Mus musculus Poly(rC)-binding protein 2 (Pcbp2) (entries 1 to 253 of 506)

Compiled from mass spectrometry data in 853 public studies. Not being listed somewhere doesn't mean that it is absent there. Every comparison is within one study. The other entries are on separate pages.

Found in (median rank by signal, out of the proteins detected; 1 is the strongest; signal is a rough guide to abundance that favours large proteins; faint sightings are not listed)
  mini-oocytes: no. 26 of 6000 (1 study)
  pluripotent stem cells: no. 93 of 7000 (1 study)
  hepatoma cells: no. 100 of 8600 (1 study)
  lung adenocarcinoma cells: no. 89 of 5500 (1 study)
  IMG microglial cells: no. 120 of 7700 (2 studies, 110 to 130)
  activated B cells: no. 120 of 7800 (2 studies, 75 to 170)
  C2C12 cells: no. 130 of 7200 (1 study)
  inhibitory forebrain neurons: no. 93 of 3800 (1 study)
  thymus: no. 160 of 7800 (3 studies, 79 to 170)
  pancreatic epithelial cells: no. 140 of 5400 (1 study)
  hippocampal neurons: no. 160 of 7300 (2 studies, 160 to 170)
  bEnd.3 cells: no. 140 of 5300 (2 studies, 90 to 190)
  bone marrow pro/pre-B cells: no. 140 of 4200 (1 study)
  cytotoxic T cells: no. 180 of 6600 (5 studies, 170 to 180)
  MEF cells: no. 160 of 5100 (1 study)
  mIMCD-3 cells: no. 160 of 5100 (2 studies, 110 to 210)
  fetal liver HSPCs: no. 140 of 3800 (1 study)
  muscle stem cells: no. 180 of 5900 (2 studies, 120 to 240)
  J774A.1 cells: no. 180 of 5900 (1 study)
  leukemia stem cells: no. 180 of 6100 (2 studies, 100 to 270)
  CGR8 cells: no. 190 of 6000 (1 study)
  rod photoreceptors: no. 81 of 1100 (1 study)
  embryonic cerebral cortex: no. 210 of 6200 (2 studies, 200 to 210)
  γδT17 cells: no. 210 of 6100 (1 study)
  activated T cells: no. 130 of 2300 (1 study)
  neocortex: no. 200 of 5100 (1 study)
  BMA3.1A7 cells: no. 210 of 5500 (1 study)
  NCU10K cells: no. 170 of 3600 (1 study)
  hematopoietic progenitor cells: no. 240 of 6600 (1 study)
  kidney medullary cells: no. 190 of 4200 (1 study)
  cortical neurons: no. 200 of 4900 (9 studies, middle half 170 to 530)
  cone photoreceptors: no. 99 of 1100 (1 study)
  tail tendon: no. 140 of 2300 (1 study)
  marginal zone B cells: no. 210 of 4900 (1 study)
  embryonic stem cells: no. 210 of 4900 (26 studies, middle half 160 to 340)
  splenic marginal zone B cells: no. 210 of 4900 (1 study)
  spleen: no. 240 of 6100 (13 studies, middle half 220 to 510)
  mammary xenograft tumor (Homo sapiens with Mus musculus): no. 290 of 8100 (1 study)
  spleen B cells: no. 250 of 5900 (2 studies, 120 to 380)
  preCFU-E bone marrow progenitors: no. 220 of 4400 (1 study)
  head: no. 250 of 5800 (1 study)
  MutuDC cells: no. 270 of 6400 (1 study)
  C2C12 myotubes: no. 210 of 3800 (3 studies, 210 to 920)
  forebrain excitatory neurons: no. 230 of 4700 (1 study)
  gastruloids: no. 240 of 5000 (1 study)
  spinal cord stem cell cultures: no. 240 of 4900 (1 study)
  Hoxb8 progenitor cells: no. 240 of 4800 (1 study)
  astrocytes: no. 290 of 6800 (2 studies, 58 to 510)
  T-cell blasts: no. 220 of 4100 (1 study)
  naive CD8+ T cells: no. 240 of 4700 (2 studies, 53 to 430)
  cortical neurons (Mus musculus with West Nile virus): no. 250 of 4800 (1 study)
  CD8+ T cells: no. 290 of 6500 (14 studies, middle half 250 to 360)
  activated CD4+ T cells: no. 240 of 4600 (2 studies, 98 to 390)
  blood progenitor cells: no. 330 of 8300 (1 study)
  CD4+ T cells: no. 280 of 6100 (9 studies, middle half 220 to 320)
  embryonic fibroblasts: no. 250 of 4800 (26 studies, middle half 190 to 380)
  Neuro-2a cells: no. 270 of 5200 (4 studies, 110 to 360)
  Th17 cells: no. 250 of 4600 (2 studies, 160 to 340)
  macrophages: no. 270 of 5500 (2 studies, 270 to 280)
  bone marrow inflammatory monocytes: no. 310 of 6700 (1 study)
  small cell lung cancer cells: no. 290 of 5700 (1 study)
  AML12 cells: no. 250 of 4100 (3 studies, 140 to 1900)
  preMegE bone marrow progenitors: no. 250 of 4200 (1 study)
  pancreatic cancer cells: no. 330 of 7100 (1 study)
  neural retina: no. 310 of 6200 (2 studies, 160 to 460)
  cardiac outflow tract: no. 320 of 6200 (1 study)
  GT1-7 cells: no. 250 of 3700 (1 study)
  intestinal epithelial cells: no. 360 of 7300 (1 study)
  cortical GFP-negative cells: no. 260 of 3900 (2 studies, 160 to 370)
  Pfa1 embryonic fibroblasts: no. 180 of 1900 (1 study)
  pancreatic islets: no. 310 of 5500 (7 studies, 99 to 720)
  dentate gyrus granule cell layer: no. 260 of 3700 (1 study)
  embryo: no. 310 of 5400 (2 studies, 250 to 380)
  germinal vesicle oocytes: no. 260 of 3800 (2 studies, 100 to 420)
  peritoneal macrophages: no. 350 of 6800 (1 study)
  ovary: no. 360 of 6900 (2 studies, 230 to 480)
  neural stem cells: no. 260 of 3600 (4 studies, 37 to 620)
  BV-2 cells: no. 340 of 6000 (5 studies, 150 to 500)
  cortical projection neurons: no. 160 of 1400 (1 study)
  primary myoblasts: no. 310 of 5000 (2 studies, 130 to 490)
  round spermatids: no. 340 of 6100 (2 studies, 110 to 570)
  activated splenocytes: no. 310 of 5000 (1 study)
  neural progenitor cells: no. 220 of 2400 (3 studies, 140 to 240)
  pancreatic beta cells: no. 230 of 2700 (2 studies, 220 to 240)
  microglia: no. 330 of 5600 (10 studies, middle half 290 to 430)
  testis: no. 320 of 5200 (9 studies, middle half 170 to 450)
  somites: no. 390 of 7500 (1 study)
  RAW264.7 cells: no. 320 of 4900 (5 studies, 210 to 1200)
  brain interstitial fluid: no. 100 of 510 (1 study)
  3T3-L1 adipocytes: no. 250 of 3000 (1 study)
  Paneth cells (Mus musculus with Salmonella enterica): no. 320 of 4600 (1 study)
  Hepa 1-6 cells: no. 370 of 6100 (2 studies, 200 to 540)
  CLU177 cells: no. 310 of 4100 (1 study)
  subcutaneous adipose tissue: no. 380 of 6200 (2 studies, 260 to 500)
  tenocytes: no. 380 of 6200 (1 study)
  Paneth cells: no. 330 of 4600 (1 study)
  anterior presomitic mesoderm: no. 430 of 7500 (1 study)
  Ba/F3 cells: no. 340 of 4900 (3 studies, 200 to 550)
  mast cells: no. 400 of 6600 (1 study)
  calvarial osteoblasts: no. 350 of 4800 (1 study)
  bone marrow stromal cells: no. 140 of 800 (1 study)
  full-grown oocytes: no. 290 of 3200 (2 studies, 96 to 480)
  visceral adipose tissue: no. 410 of 6300 (2 studies, 290 to 520)
  neuroblastoma tumor: no. 470 of 8200 (2 studies, 230 to 710)
  NIH-3T3 cells: no. 360 of 4900 (7 studies, 200 to 1700)
  splenic red pulp macrophages: no. 420 of 6400 (1 study)
  reticulocytes: no. 230 of 2000 (1 study)
  spinal cord macrophages: no. 480 of 8400 (1 study)
  bone marrow: no. 280 of 2600 (5 studies, 200 to 910)
  primary neurons: no. 380 of 5000 (2 studies, 230 to 530)
  late 1-cell embryo: no. 390 of 5200 (2 studies, 290 to 490)
  Pfa1 cells: no. 350 of 4100 (1 study)
  MII oocytes: no. 340 of 3800 (4 studies, 270 to 630)
  thoracic aorta: no. 490 of 7900 (1 study)
  cerebellum: no. 330 of 3600 (11 studies, middle half 250 to 440)
  LM3 cells: no. 440 of 5800 (1 study)
  posterior presomitic mesoderm: no. 500 of 7400 (1 study)
  stomach: no. 500 of 7700 (3 studies, 440 to 740)
  Th2 cells: no. 490 of 7200 (2 studies, 230 to 750)
  pancreatic cancer organoids: no. 410 of 5100 (1 study)
  pancreas: no. 400 of 4800 (4 studies, 320 to 620)
  spermatocytes: no. 490 of 7000 (1 study)
  hippocampal CA pyramidal cell layer: no. 360 of 3800 (1 study)
  AML cells: no. 450 of 5600 (1 study)
  lung tumor: no. 430 of 5000 (2 studies, 360 to 500)
  cortical cultures (Mus musculus with Human alphaherpesvirus 1): no. 390 of 4100 (1 study)
  cortical cultures: no. 320 of 2700 (2 studies, 270 to 360)
  mammary tumor cells: no. 320 of 2800 (2 studies, 290 to 360)
  MPC3 cells: no. 320 of 2500 (1 study)
  lineage-negative bone marrow cells: no. 400 of 4000 (1 study)
  jejunum: no. 470 of 5400 (3 studies, 410 to 2400)
  oocytes: no. 280 of 2000 (9 studies, middle half 150 to 430)
  kidney tubules: no. 510 of 6100 (2 studies, 480 to 550)
  skin: no. 350 of 2700 (3 studies, 340 to 680)
  ML-1 cells: no. 590 of 7000 (1 study)
  cochlea: no. 250 of 1300 (1 study)
  large intestine: no. 610 of 7300 (1 study)
  spinal cord: no. 410 of 3300 (5 studies, 240 to 1300)
  iKras PDAC cells: no. 510 of 5100 (1 study)
  immortalized bone marrow-derived macrophages: no. 480 of 4400 (5 studies, 200 to 580)
  gonadal adipose tissue: no. 580 of 6400 (1 study)
  Hoxb8-derived neutrophils: no. 450 of 3900 (1 study)
  late 2-cell embryo: no. 530 of 5200 (2 studies, 420 to 640)
  midbrain: no. 520 of 5100 (1 study)
  Hoxb8-derived macrophages: no. 530 of 5100 (2 studies, 300 to 760)
  blastocyst: no. 480 of 4300 (4 studies, 300 to 810)
  intestinal organoids: no. 500 of 4600 (3 studies, 460 to 640)
  bone marrow monocytes: no. 480 of 4100 (1 study)
  splenic CD4+ T cells: no. 310 of 1700 (1 study)
  retinal progenitor cells: no. 520 of 4700 (1 study)
  glomeruli: no. 750 of 9700 (1 study)
  cultured microglia: no. 640 of 7000 (1 study)
  liver endothelial cells: no. 500 of 4100 (1 study)
  spermatogonia: no. 610 of 5900 (2 studies, 440 to 770)
  pre-B cells: no. 440 of 3000 (2 studies, 360 to 520)
  fibroblasts: no. 640 of 6400 (2 studies, 100 to 1200)
  cultured hippocampal neurons: no. 530 of 4400 (1 study)
  MIN6 cells: no. 610 of 5600 (2 studies, 210 to 1000)
  granulosa cells: no. 460 of 3200 (1 study)
  cerebral cortex: no. 550 of 4500 (15 studies, middle half 400 to 680)
  subcutaneous white adipose tissue: no. 640 of 6100 (3 studies, 320 to 1000)
  E0771 cells: no. 640 of 6000 (1 study)
  glomerulus: no. 540 of 4200 (5 studies, 210 to 1200)
  striatum: no. 570 of 4700 (11 studies, middle half 530 to 800)
  suprachiasmatic nucleus: no. 320 of 1500 (1 study)
  hypothalamus: no. 530 of 3900 (9 studies, middle half 490 to 540)
  brain: no. 580 of 4700 (40 studies, middle half 440 to 1300)
  blood myeloid cells: no. 650 of 6000 (1 study)
  retina: no. 470 of 3000 (16 studies, middle half 240 to 760)
  lung: no. 620 of 5000 (21 studies, middle half 420 to 880)
  hippocampal graft (Homo sapiens with Mus musculus): no. 760 of 7600 (1 study)
  paw skin: no. 730 of 6900 (2 studies, 700 to 760)
  Y1 cells: no. 510 of 3400 (1 study)
  colon (Mus musculus with Citrobacter rodentium): no. 610 of 4700 (1 study)
  embryo head: no. 770 of 7400 (1 study)
  dentate gyrus: no. 560 of 3800 (2 studies, 260 to 850)
  bone marrow neutrophils: no. 550 of 3700 (4 studies, 230 to 790)
  KPK cells: no. 550 of 3700 (1 study)
  brainstem: no. 650 of 5000 (2 studies, 380 to 910)
  TtT/GF cells: no. 410 of 2000 (1 study)
  intestine: no. 810 of 7600 (3 studies, 330 to 2100)
  hippocampus: no. 600 of 4200 (42 studies, middle half 430 to 740)
  bone marrow-derived macrophages: no. 550 of 3600 (13 studies, middle half 360 to 740)
  brain endothelial cells: no. 570 of 3700 (6 studies, 180 to 880)
  muscle satellite cells: no. 490 of 2700 (1 study)
  periodontal ligament: no. 210 of 500 (1 study)
  tibialis anterior muscle: no. 520 of 3000 (1 study)
  monocytic MDSCs: no. 420 of 1900 (1 study)
  cortex: no. 560 of 3400 (4 studies, 370 to 700)
  forepaw: no. 570 of 3500 (1 study)
  bronchoalveolar lavage fluid: no. 430 of 1900 (2 studies, 320 to 540)
  pelvis: no. 780 of 6100 (1 study)
  skin fibroblasts: no. 740 of 5400 (1 study)
  corpus callosum: no. 720 of 5100 (2 studies, 550 to 900)
  renal proximal tubule cells: no. 460 of 2000 (1 study)
  lung neutrophils: no. 640 of 4000 (2 studies, 480 to 810)
  frontal cortex: no. 660 of 4200 (3 studies, 500 to 740)
  gastrocnemius muscle: no. 600 of 3400 (5 studies, 390 to 1500)
  left ventricle: no. 720 of 4800 (5 studies, 430 to 1000)
  cortical thymic epithelial cells: no. 560 of 2900 (1 study)
  mixed forebrain culture: no. 610 of 3300 (1 study)
  lung tumor-derived cells: no. 450 of 1800 (1 study)
  naive CD4+ T cells: no. 620 of 3500 (4 studies, 340 to 1200)
  T cells: no. 750 of 5100 (4 studies, 150 to 1400)
  forearm bone: no. 850 of 6400 (1 study)
  LLC cells: no. 790 of 5500 (1 study)
  1-cell embryo: no. 480 of 2000 (2 studies, 440 to 520)
  right ventricle: no. 740 of 4800 (4 studies, 410 to 1000)
  dendritic cells: no. 260 of 560 (1 study)
  KP-1 cells: no. 660 of 3600 (1 study)
  right atrium: no. 810 of 5500 (2 studies, 440 to 1200)
  preosteoclasts: no. 820 of 5600 (1 study)
  circle of Willis: no. 700 of 4000 (1 study)
  peripheral nerve: no. 600 of 2900 (1 study)
  glomerular endothelial cells: no. 710 of 4000 (1 study)
  cardiac endothelial cells: no. 520 of 2100 (1 study)
  left atrium: no. 820 of 5300 (2 studies, 510 to 1100)
  bone marrow myeloid cells: no. 200 of 300 (1 study)
  nucleus pulposus: no. 740 of 4300 (1 study)
  natural killer cells: no. 800 of 4600 (1 study)
  cecum: no. 770 of 4200 (1 study)
  cortico-hippocampal neurons: no. 740 of 3800 (1 study)
  metaphase II oocytes: no. 480 of 1600 (1 study)
  colon: no. 690 of 3300 (12 studies, middle half 570 to 790)
  spinal cord neural stem cells: no. 880 of 5400 (1 study)
  olfactory bulb: no. 720 of 3600 (3 studies, 530 to 1100)
  small intestine epithelium: no. 780 of 4200 (2 studies, 530 to 1000)
  primary hepatocytes: no. 850 of 4900 (2 studies, 720 to 990)
  ileum: no. 730 of 3600 (2 studies, 490 to 970)
  podocytes: no. 920 of 5500 (2 studies, 730 to 1100)
  proximal colon: no. 960 of 5900 (1 study)
  forebrain: no. 860 of 4700 (2 studies, 420 to 1300)
  hippocampal slice culture: no. 530 of 1800 (1 study)
  peritoneal exudate cells: no. 870 of 4700 (1 study)
  back skin: no. 760 of 3600 (1 study)
  hepatocytes: no. 930 of 5300 (4 studies, 550 to 1800)
  kidney: no. 920 of 5100 (26 studies, middle half 730 to 1300)
  EpH4 cells: no. 550 of 1800 (1 study)
  ventral tegmental area: no. 740 of 3200 (1 study)
  8-cell embryo: no. 640 of 2400 (3 studies, 470 to 850)
  lung fibroblasts: no. 1100 of 7100 (1 study)
  femur: no. 800 of 3700 (2 studies, 780 to 820)
  liver: no. 880 of 4500 (90 studies, middle half 620 to 1200)
  brown adipose tissue: no. 870 of 4300 (11 studies, middle half 780 to 1100)
  blood plasma: no. 540 of 1700 (2 studies, 270 to 810)
  skeletal muscle: no. 780 of 3500 (14 studies, middle half 650 to 1100)
  prostate: no. 740 of 3100 (2 studies, 680 to 800)
  4-cell embryo: no. 620 of 2000 (3 studies, 440 to 780)
  cecal submucosal edema: no. 620 of 2100 (1 study)
  blood basophils: no. 830 of 3700 (1 study)
  colon crypt stem cells: no. 550 of 1600 (1 study)
  bone marrow-derived macrophages (Mus musculus with Mycobacterium avium): no. 640 of 2100 (1 study)
  osteoclasts: no. 820 of 3400 (1 study)